**NCU01419 – Quinone oxidoreductase in Neurospora crassa**

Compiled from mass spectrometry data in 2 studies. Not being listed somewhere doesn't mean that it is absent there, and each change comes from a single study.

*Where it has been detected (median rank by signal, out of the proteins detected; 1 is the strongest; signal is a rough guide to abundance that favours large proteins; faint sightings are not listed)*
• conidia  #790 of 3600 (1 study)
• mycelium  #1200 of 3600 (1 study)
• cultured cells  #2000 of 3600 (1 study)